# Whole-cell proteome of mouse E0771 mammary tumour cells cultured with plasma exosomes from high-fat- or low-fat-diet mice [1-272 of 5998]

E0771 is a mammary tumour cell line from C57BL/6 mice, used as a syngeneic model of triple-negative breast cancer. Female mice were fed a 60% fat diet to make them obese and insulin resistant, or a matched 10% fat diet, for 12 weeks. Exosomes were then purified from their blood plasma and added to E0771 cells for 3 days before whole-cell lysates were digested and labelled with TMTpro tags. This page pools cells from both diet conditions to show what these tumour cells contain overall.

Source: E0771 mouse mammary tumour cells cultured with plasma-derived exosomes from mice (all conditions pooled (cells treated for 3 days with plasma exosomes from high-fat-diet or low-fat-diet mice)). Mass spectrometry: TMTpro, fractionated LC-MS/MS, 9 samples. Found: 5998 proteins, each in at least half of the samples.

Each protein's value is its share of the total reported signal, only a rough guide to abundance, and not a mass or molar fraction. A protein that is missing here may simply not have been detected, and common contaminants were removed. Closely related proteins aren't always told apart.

Myosin-9 (Myh9): 0.64%; Vimentin (Vim): 0.64%; Heat shock protein HSP 90-beta (Hsp90ab1): 0.61%; Heat shock cognate 71 kDa protein (Hspa8): 0.6%; Actin, cytoplasmic 2 (Actg1): 0.54%; Prelamin-A/C (Lmna): 0.51%; Alpha-enolase (Eno1): 0.48%; Elongation factor 1-alpha 1 (Eef1a1): 0.44%; Plectin (Plec): 0.43%; Endoplasmic reticulum chaperone BiP (Hspa5): 0.39%; Nucleolin (Ncl): 0.37%; Protein disulfide-isomerase A3 (Pdia3): 0.36%; Cytoplasmic dynein 1 heavy chain 1 (Dync1h1): 0.35%; Heterogeneous nuclear ribonucleoprotein U (Hnrnpu): 0.35%.
Glyceraldehyde-3-phosphate dehydrogenase (Gapdh): 0.35%; Filamin-A (Flna): 0.33%; Protein disulfide-isomerase (P4hb): 0.32%; Tubulin beta-4B chain (Tubb4b/Tubb4a): 0.32%; Pyruvate kinase PKM (Pkm): 0.31%; Stress-induced-phosphoprotein 1 (Stip1): 0.3%; Endoplasmin (Hsp90b1): 0.3%; Tubulin alpha-1C chain (Tuba1c): 0.3%; Filamin-B (Flnb): 0.3%; Calreticulin (Calr): 0.3%; DNA topoisomerase 2-alpha (Top2a): 0.29%; Triosephosphate isomerase (Tpi1): 0.28%; Calnexin (Canx): 0.28%; Splicing factor 3B subunit 1 (Sf3b1): 0.27%.
Ribosome-binding protein 1 (Rrbp1): 0.27%; Heterogeneous nuclear ribonucleoproteins A2/B1 (Hnrnpa2b1): 0.27%; SERPINE1 mRNA-binding protein 1 (Serbp1): 0.27%; Alpha-actinin-1 (Actn1): 0.27%; Heat shock protein HSP 90-alpha (Hsp90aa1): 0.27%; Moesin (Msn): 0.27%; Peptidyl-prolyl cis-trans isomerase A (Ppia): 0.26%; Bifunctional glutamate/proline--tRNA ligase (Eprs1): 0.25%; Large ribosomal subunit protein eL13 (Rpl13): 0.25%; Heterogeneous nuclear ribonucleoprotein A3 (Hnrnpa3): 0.25%; Nucleolar RNA helicase 2 (Ddx21): 0.24%; 60 kDa heat shock protein, mitochondrial (Hspd1): 0.23%; Alpha-actinin-4 (Actn4): 0.23%; Talin-1 (Tln1): 0.23%.
Large ribosomal subunit protein uL4 (Rpl4): 0.21%; Histone H1.2 (H1-2): 0.21%; Small ribosomal subunit protein eS1 (Rps3a): 0.21%; Nucleoprotein TPR (Tpr): 0.21%; Heat shock 70 kDa protein 4 (Hspa4): 0.2%; Transgelin-2 (Tagln2): 0.2%; Phosphoglycerate kinase 1 (Pgk1): 0.2%; Eukaryotic translation initiation factor 4 gamma 1 (Eif4g1): 0.2%; T-complex protein 1 subunit epsilon (Cct5): 0.2%; Calmodulin-3 (Calm3/Calm2/Calm1): 0.2%; Alanine--tRNA ligase, cytoplasmic (Aars1): 0.2%; Histone H4 (H4c1): 0.19%; Serpin H1 (Serpinh1): 0.19%; Large ribosomal subunit protein uL23 (Rpl23a): 0.19%.
Poly [ADP-ribose] polymerase 1 (Parp1): 0.19%; Peptidyl-prolyl cis-trans isomerase FKBP4 (Fkbp4): 0.18%; Annexin A1 (Anxa1): 0.18%; Heat shock protein 105 kDa (Hsph1): 0.18%; DnaJ homolog subfamily A member 1 (Dnaja1): 0.18%; Heterogeneous nuclear ribonucleoprotein M (Hnrnpm): 0.18%; Elongation factor 2 (Eef2): 0.18%; L-lactate dehydrogenase A chain (Ldha): 0.18%; Small ribosomal subunit protein eS19 (Rps19): 0.18%; Small ribosomal subunit protein uS5 (Rps2): 0.17%; T-complex protein 1 subunit delta (Cct4): 0.17%; Annexin A2 (Anxa2): 0.17%; Structural maintenance of chromosomes protein 3 (Smc3): 0.17%; Polyadenylate-binding protein 1 (Pabpc1): 0.17%.
Rho GDP-dissociation inhibitor 1 (Arhgdia): 0.17%; Large ribosomal subunit protein eL27 (Rpl27): 0.17%; Transitional endoplasmic reticulum ATPase (Vcp): 0.17%; Nucleophosmin (Npm1): 0.16%; Stress-70 protein, mitochondrial (Hspa9): 0.16%; Fatty acid synthase (Fasn): 0.16%; ATP synthase F(1) complex subunit alpha, mitochondrial (Atp5f1a): 0.16%; Probable ATP-dependent RNA helicase DDX5 (Ddx5): 0.16%; Nucleoside diphosphate kinase B (Nme2): 0.16%; PC4 and SFRS1-interacting protein (Psip1): 0.16%; Transaldolase (Taldo1): 0.16%; Large ribosomal subunit protein uL1 (Rpl10a): 0.16%; ATP synthase F(1) complex catalytic subunit beta, mitochondrial (Atp5f1b): 0.16%; Rab GDP dissociation inhibitor beta (Gdi2): 0.16%.
Proliferation-associated protein 2G4 (Pa2g4): 0.16%; Cofilin-1 (Cfl1): 0.16%; Small ribosomal subunit protein uS4 (Rps9): 0.16%; Myb-binding protein 1A (Mybbp1a): 0.15%; Histone H2B type 1-C/E/G (H2bc4/H2bc9): 0.15%; Prohibitin 1 (Phb1): 0.15%; Chromodomain-helicase-DNA-binding protein 4 (Chd4): 0.15%; Filamin-C (Flnc): 0.15%; Prohibitin-2 (Phb2): 0.15%; Rho GDP-dissociation inhibitor 2 (Arhgdib): 0.15%; Heterogeneous nuclear ribonucleoprotein A1 (Hnrnpa1): 0.15%; High mobility group protein B1 (Hmgb1): 0.15%; Eukaryotic translation initiation factor 5B (Eif5b): 0.15%; Aspartate aminotransferase, mitochondrial (Got2): 0.15%.
Glutamate dehydrogenase 1, mitochondrial (Glud1): 0.15%; ATP-dependent RNA helicase DDX3X (Ddx3x/D1Pas1): 0.15%; Small ribosomal subunit protein uS3 (Rps3): 0.15%; Serine--tRNA ligase, cytoplasmic (Sars1): 0.15%; Protein disulfide-isomerase A4 (Pdia4): 0.15%; T-complex protein 1 subunit gamma (Cct3): 0.15%; Protein PRRC2C (Prrc2c): 0.15%; Phosphoglycerate mutase 1 (Pgam1): 0.15%; Heterogeneous nuclear ribonucleoprotein Q (Syncrip): 0.14%; Nuclear mitotic apparatus protein 1 (Numa1): 0.14%; Small ribosomal subunit protein uS17 (Rps11): 0.14%; Transketolase (Tkt): 0.14%; Structural maintenance of chromosomes protein 4 (Smc4): 0.14%; Ubiquitin-like modifier-activating enzyme 1 (Uba1): 0.14%.
High mobility group protein B2 (Hmgb2): 0.14%; Spectrin alpha chain, non-erythrocytic 1 (Sptan1): 0.14%; Serine hydroxymethyltransferase, mitochondrial (Shmt2): 0.14%; Kinectin (Ktn1): 0.14%; Ran GTPase-activating protein 1 (Rangap1): 0.14%; Elongation factor 1-beta (Eef1b): 0.14%; Hsc70-interacting protein (St13): 0.14%; Fructose-bisphosphate aldolase A (Aldoa): 0.14%; rRNA 2'-O-methyltransferase fibrillarin (Fbl): 0.14%; Large ribosomal subunit protein uL24 (Rpl26): 0.14%; Large ribosomal subunit protein eL22 (Rpl22): 0.14%; DNA damage-binding protein 1 (Ddb1): 0.13%; Histone H1.5 (H1-5): 0.13%; Y-box-binding protein 3 (Ybx3): 0.13%.
Tyrosine--tRNA ligase, cytoplasmic (Yars1): 0.13%; Microtubule-associated protein 1B (Map1b): 0.13%; Vigilin (Hdlbp): 0.13%; Large ribosomal subunit protein eL6 (Rpl6): 0.13%; Eukaryotic translation initiation factor 5A-1 (Eif5a/Eif5a2): 0.13%; U5 small nuclear ribonucleoprotein 200 kDa helicase (Snrnp200): 0.13%; E3 SUMO-protein ligase RanBP2 (Ranbp2): 0.13%; Large ribosomal subunit protein uL6 (Rpl9): 0.13%; Glutamine--tRNA ligase (Qars1): 0.13%; Clathrin heavy chain 1 (Cltc): 0.13%; Importin-5 (Ipo5): 0.12%; MICOS complex subunit Mic60 (Immt): 0.12%; Large ribosomal subunit protein uL18 (Rpl5): 0.12%; Galectin-1 (Lgals1): 0.12%.
Arginine--tRNA ligase, cytoplasmic (Rars1): 0.12%; Prothymosin alpha (Ptma): 0.12%; 10 kDa heat shock protein, mitochondrial (Hspe1): 0.12%; Barrier-to-autointegration factor (Banf1): 0.12%; Hepatoma-derived growth factor (Hdgf): 0.12%; Tropomyosin alpha-1 chain (Tpm1): 0.12%; Histone H2A type 1-P (Hist1h2ap/Hist1h2ao/Hist1h2an/…): 0.12%; Small ribosomal subunit protein eS6 (Rps6): 0.12%; Lamin-B1 (Lmnb1): 0.12%; Valine--tRNA ligase (Vars1): 0.12%; UV excision repair protein RAD23 homolog B (Rad23b): 0.12%; Large ribosomal subunit protein eL29 (Rpl29): 0.12%; Large ribosomal subunit protein uL30 (Rpl7): 0.12%; Heterogeneous nuclear ribonucleoproteins C1/C2 (Hnrnpc): 0.12%.
Nuclear migration protein nudC (Nudc): 0.11%; MICOS complex subunit Mic19 (Chchd3): 0.11%; Large ribosomal subunit protein eL24 (Rpl24): 0.11%; Large ribosomal subunit protein uL16 (Rpl10/Rpl10l): 0.11%; Ras-related protein Rap-1b (Rap1b): 0.11%; DNA replication licensing factor MCM5 (Mcm5): 0.11%; Large ribosomal subunit protein uL3 (Rpl3): 0.11%; WD repeat-containing protein 1 (Wdr1): 0.11%; Heterogeneous nuclear ribonucleoprotein K (Hnrnpk): 0.11%; Heterogeneous nuclear ribonucleoprotein D0 (Hnrnpd): 0.11%; Peptidyl-prolyl cis-trans isomerase B (Ppib): 0.11%; Microtubule-associated protein 4 (Map4): 0.11%; Large ribosomal subunit protein eL30 (Rpl30): 0.11%; Actin-related protein 2/3 complex subunit 1B (Arpc1b): 0.11%.
S-formylglutathione hydrolase (Esd): 0.11%; Adenosylhomocysteinase (Ahcy): 0.11%; Fascin (Fscn1): 0.11%; Galectin-3 (Lgals3): 0.11%; Protein RCC2 (Rcc2): 0.11%; 26S proteasome non-ATPase regulatory subunit 2 (Psmd2): 0.11%; T-complex protein 1 subunit theta (Cct8): 0.11%; Bifunctional purine biosynthesis protein ATIC (Atic): 0.11%; 26S proteasome regulatory subunit 6A (Psmc3): 0.1%; Sodium/potassium-transporting ATPase subunit alpha-1 (Atp1a1): 0.1%; Dihydrolipoyl dehydrogenase, mitochondrial (Dld): 0.1%; Peroxiredoxin-6 (Prdx6): 0.1%; Large ribosomal subunit protein uL22 (Rpl17): 0.1%; Nucleosome assembly protein 1-like 1 (Nap1l1): 0.1%.
Nestin (Nes): 0.1%; Protein arginine N-methyltransferase 1 (Prmt1): 0.1%; Ubiquitin-ribosomal protein eS31 fusion protein (Rps27a/Ubb/Ubc): 0.1%; Eukaryotic translation initiation factor 3 subunit C (Eif3c): 0.1%; Histone H2A type 2-A (Hist2h2aa1/H2ac20): 0.099%; Large ribosomal subunit protein eL21 (Rpl21): 0.099%; SWI/SNF-related matrix-associated actin-dependent regulator of chromatin subfamily A member 5 (Smarca5): 0.099%; Myoferlin (Myof): 0.098%; Ras GTPase-activating-like protein IQGAP1 (Iqgap1): 0.098%; Leucine-rich PPR motif-containing protein, mitochondrial (Lrpprc): 0.098%; N-alpha-acetyltransferase 15, NatA auxiliary subunit (Naa15): 0.097%; Elongation factor Tu, mitochondrial (Tufm): 0.097%; Thyroid hormone receptor-associated protein 3 (Thrap3): 0.097%; Treacle protein (Tcof1): 0.097%.
Cytoskeleton-associated protein 5 (Ckap5): 0.097%; Splicing factor 1 (Sf1): 0.096%; Superoxide dismutase [Cu-Zn] (Sod1): 0.096%; Hsp90 co-chaperone Cdc37 (Cdc37): 0.096%; Bifunctional phosphoribosylaminoimidazole carboxylase/phosphoribosylaminoimidazole succinocarboxamide synthetase (Paics): 0.096%; Spectrin beta chain, non-erythrocytic 1 (Sptbn1): 0.095%; S-phase kinase-associated protein 1 (Skp1): 0.095%; Cell division cycle 5-like protein (Cdc5l): 0.095%; Small ribosomal subunit protein eS10 (Rps10): 0.094%; RuvB-like 2 (Ruvbl2): 0.094%; Serine/arginine-rich splicing factor 1 (Srsf1): 0.094%; Targeting protein for Xklp2 (Tpx2): 0.094%; Leucine--tRNA ligase, cytoplasmic (Lars1): 0.093%; Pre-mRNA-processing-splicing factor 8 (Prpf8): 0.093%.
Splicing factor 3A subunit 1 (Sf3a1): 0.093%; Delta(14)-sterol reductase LBR (Lbr): 0.093%; Calcyclin-binding protein (Cacybp): 0.092%; Integrin beta-1 (Itgb1): 0.092%; Ribonucleoside-diphosphate reductase large subunit (Rrm1): 0.091%; Poly(rC)-binding protein 1 (Pcbp1): 0.09%; 116 kDa U5 small nuclear ribonucleoprotein component (Eftud2): 0.09%; DNA topoisomerase 1 (Top1): 0.09%; Histone H1.0 (H1-0): 0.09%; Elongation factor 1-gamma (Eef1g): 0.09%; ATP-dependent RNA helicase DDX1 (Ddx1): 0.089%; ATP-dependent RNA helicase DHX15 (Dhx15): 0.089%; AP-2 complex subunit beta (Ap2b1): 0.089%; Eukaryotic translation initiation factor 2 subunit 2 (Eif2s2): 0.088%.
Transcription elongation factor A protein 1 (Tcea1): 0.088%; Malate dehydrogenase, mitochondrial (Mdh2): 0.088%; D-3-phosphoglycerate dehydrogenase (Phgdh): 0.088%; Large ribosomal subunit protein uL13 (Rpl13a): 0.087%; Large ribosomal subunit protein eL33 (Rpl35a): 0.087%; DNA ligase 1 (Lig1): 0.087%; Nucleolar transcription factor 1 (Ubtf): 0.087%; Asparagine--tRNA ligase, cytoplasmic (Nars1): 0.086%; Small ribosomal subunit protein eS12 (Rps12): 0.086%; Eukaryotic translation initiation factor 5 (Eif5): 0.086%; Nucleolar protein 58 (Nop58): 0.086%; Isoleucine--tRNA ligase, cytoplasmic (Iars1): 0.086%; T-complex protein 1 subunit beta (Cct2): 0.085%; Large ribosomal subunit protein eL38 (Rpl38): 0.085%.
Actin-related protein 2 (Actr2): 0.084%; Large ribosomal subunit protein uL2 (Rpl8): 0.084%; Tryptophan--tRNA ligase, cytoplasmic (Wars1): 0.084%; Large ribosomal subunit protein eL8 (Rpl7a): 0.084%; Inorganic pyrophosphatase (Ppa1): 0.083%; Guanine nucleotide-binding protein-like 3 (Gnl3): 0.083%; Ubiquitin carboxyl-terminal hydrolase 14 (Usp14): 0.083%; Eukaryotic initiation factor 4A-I (Eif4a1): 0.083%; RNA-binding protein Raly (Raly): 0.082%; Tax1-binding protein 1 homolog (Tax1bp1): 0.082%; Septin-7 (Septin7): 0.081%; Argininosuccinate synthase (Ass1): 0.081%; KH domain-containing, RNA-binding, signal transduction-associated protein 1 (Khdrbs1): 0.08%; Cysteine--tRNA ligase, cytoplasmic (Cars1): 0.08%.
Staphylococcal nuclease domain-containing protein 1 (Snd1): 0.08%; ATP-dependent RNA helicase A (Dhx9): 0.08%; Transforming protein RhoA (Rhoa): 0.079%; Eukaryotic peptide chain release factor GTP-binding subunit ERF3A (Gspt1): 0.079%; Thioredoxin domain-containing protein 17 (Txndc17): 0.079%; Lupus La protein homolog (Ssb): 0.079%; Protein RRP5 homolog (Pdcd11): 0.079%; ATP-dependent 6-phosphofructokinase, platelet type (Pfkp): 0.078%; Large ribosomal subunit protein P2 (Rplp2): 0.078%; pre-rRNA 2'-O-ribose RNA methyltransferase FTSJ3 (Ftsj3): 0.078%; Small ribosomal subunit protein uS9 (Rps16): 0.078%; ADP/ATP translocase 1 (Slc25a4): 0.077%; Histone-binding protein RBBP7 (Rbbp7): 0.077%; Small ribosomal subunit protein eS4 (Rps4x): 0.077%.
Structural maintenance of chromosomes flexible hinge domain-containing protein 1 (Smchd1): 0.077%; Transcription elongation factor SPT5 (Supt5h): 0.076%; Hydroxyacyl-coenzyme A dehydrogenase, mitochondrial (Hadh): 0.075%; Annexin A5 (Anxa5): 0.075%; Nuclear pore complex protein Nup93 (Nup93): 0.075%; Microtubule-actin cross-linking factor 1, isoforms 1/2/3/4 (Macf1): 0.074%.

Cytoskeletal proteins dominate the top of the list, including non-muscle myosin IIA, vimentin, plectin, filamins and alpha-actinins, alongside cytosolic and ER chaperones (HSP90, HSC70, BiP, calreticulin, protein disulfide-isomerases) and glycolytic enzymes. The high rank of vimentin fits the mesenchymal-like character of this triple-negative model, and the prominence of DNA topoisomerase 2-alpha and nucleolar proteins reflects actively dividing cells.